== Homo sapiens TNFSF10 (Tumor necrosis factor ligand superfamily member 10) [P50591] ==

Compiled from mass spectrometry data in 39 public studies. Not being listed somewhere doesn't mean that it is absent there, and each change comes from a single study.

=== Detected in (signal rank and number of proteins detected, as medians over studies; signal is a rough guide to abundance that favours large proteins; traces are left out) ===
breast milk  no. 210 of 460 (1 study)
seminal plasma  no. 360 of 780 (1 study)
semen  no. 620 of 1800 (1 study)
tear fluid  no. 1000 of 2700 (6 studies, 360 to 2000)
proximal tubular epithelial cells  no. 1600 of 6400 (1 study)
renal proximal tubular epithelial cells  no. 2500 of 7500 (1 study)
renal proximal tubular epithelial cells (Homo sapiens with BK polyomavirus)  no. 2600 of 7500 (1 study)
breast tumor  no. 2200 of 4100 (1 study)
sperm  no. 2600 of 5000 (3 studies, 1100 to 5100)
CD4+ CAR-T cells  no. 2600 of 5100 (1 study)
kidney  no. 3900 of 6400 (1 study)
CD4+ T cells  no. 4300 of 7700 (2 studies, 3900 to 4600)
CD8+ CAR-T cells  no. 4200 of 6400 (1 study)
kidney tubular epithelial cells  no. 6400 of 9200 (1 study)

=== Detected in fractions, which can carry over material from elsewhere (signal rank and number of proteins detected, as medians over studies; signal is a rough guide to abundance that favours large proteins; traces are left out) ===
bronchial epithelial cells, mucus  no. 680 of 4000 (1 study)
nasal epithelial cells, mucus  no. 820 of 4000 (1 study)

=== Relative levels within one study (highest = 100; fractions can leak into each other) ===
HCC70 cells 100, HCC1187 cells 32, HCC1954 cells 22, HCC1937 cells 20, down to LCC2 cells 7
MDA-MB-157 cells 100, HCC1419 cells 63, T47D cells 49, SUM149PT cells 31, down to CAL-51 cells 18
TALL-104 cells 100, RPMI-8402 cells 82, DND-41 cells 63, COG-LL-332h cells 59, down to 697 cells 3

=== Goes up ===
influenza A virus infection (18 h) vs mock [human A549 cells]: 2.7x (n=3)
nsp15 H235A EndoU mutant vs wild-type SARS-CoV-2 (72 h) [human stem cell-derived lung alveolar type II epithelial cells]: 12x (n=3)
nsp15 K290A EndoU mutant vs wild-type SARS-CoV-2 (72 h) [human stem cell-derived lung alveolar type II epithelial cells]: 12x (n=3)
term vs second trimester gestation [extracellular vesicles isolated from human amniotic fluid]: 1.8x (n=6)
EBV infection (2 days) vs uninfected [primary B cells isolated from human peripheral blood and cultured]: 2.5x (n=3)
EBV infection (4 days) vs uninfected [primary B cells isolated from human peripheral blood and cultured]: 2.7x (n=3)
EBV infection (7 days) vs uninfected [primary B cells isolated from human peripheral blood and cultured]: 3.9x (n=3)
EBV infection (14 days) vs uninfected [primary B cells isolated from human peripheral blood and cultured]: 5.5x (n=3)
EBV infection (28 days) vs uninfected [primary B cells isolated from human peripheral blood and cultured]: 3.6x (n=3)
interferon gamma vs untreated [cultured human brain endothelial cells]: 6.5x (n=3)
TNFa-mix vs untreated [human Caco-2 cells]: 10x (n=6)
ancestral SARS-CoV-2 (3 days) vs UV-inactivated ancestral virus [human Calu-3 lung adenocarcinoma cells]: 2x (n=3)
ancestral SARS-CoV-2 (3 days) vs not infected [human Calu-3 lung adenocarcinoma cells]: 2x (n=3)
alpha variant SARS-CoV-2 (3 days) vs not infected [human Calu-3 lung adenocarcinoma cells]: 1.9x (n=3)
100 U interferon-beta vs vehicle at time point 6 [primary human CD4 T cells]: 3.8x (n=4)
1000 U interferon-beta vs vehicle at time point 6 [primary human CD4 T cells]: 3.6x (n=4)
100 U interferon-beta vs vehicle at time point 7 [primary human CD4 T cells]: 2.5x (n=4)
1000 U interferon-beta vs vehicle at time point 7 [primary human CD4 T cells]: 2.5x (n=4)
HSV-1 infection 36 h vs 0 h [human gingival fibroblasts cultured in vitro]: quantified only in 36 h (n=3)
HSV-1 infection 48 h vs 0 h [human gingival fibroblasts cultured in vitro]: quantified only in 48 h (n=3)
HSV-1 infection 72 h vs 0 h [human gingival fibroblasts cultured in vitro]: quantified only in 72 h (n=3)
V8 protease (24 h) vs vehicle control [culture medium of human HaCaT keratinocytes]: quantified only in V8 protease (n=5)
interferon gamma vs untreated [cultured human umbilical vein endothelial cells]: 5.7x (n=3)
LPS (6 h) vs unstimulated [human iPSC-derived macrophages (KOLF2 line) differentiated in culture]: 4.9x (n=3)
interferon gamma vs untreated [cultured human kidney endothelial cells]: 8.3x (n=3)
interferon gamma vs untreated [cultured human lung endothelial cells]: 28x (n=3)
DOT1L inhibitor plus EZH2 inhibitor vs DMSO [human OCI-Ly8 diffuse large B cell lymphoma cells]: 3.5x (n=4)
signet ring carcinoma cells vs non-cancerous epithelial cells [laser-microdissected cells from formalin-fixed prostate tissue of a patient with signet ring cell carcinoma]: 3.3x (n=3)

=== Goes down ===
triple-negative breast tumor vs matched adjacent non-tumor tissue [surgically resected breast tissue from patients with triple-negative breast cancer]: 2.1x (n=9)
lung tumor vs normal tumor-adjacent tissue [lung tissue of non-small cell lung cancer patients]: 3.1x (n=25)
large cell neuroendocrine carcinoma vs adenocarcinoma [early-stage non-small cell lung cancer tumours]: 1.4x (n=10)
WEHI-092 (10 µM, 24 h) vs DMSO [human MDA-MB-231 breast cancer cells]: 2.2x (n=5)
WEHI-092 (6 h) vs DMSO [human MDA-MB-231 breast cancer cells]: 1.5x (n=5)
WEHI-092 (24 h) vs DMSO [human MDA-MB-231 breast cancer cells]: 2.2x (n=5)
KSFM vs MEM culture medium in RWPE-1 cells [human RWPE-1 benign prostate epithelial cells]: 6.1x (n=3)
2-bromopalmitate vs DMSO vehicle [PMA-differentiated human THP-1 macrophages stimulated with LPS and IFNγ for 3 h]: 2.9x (n=3)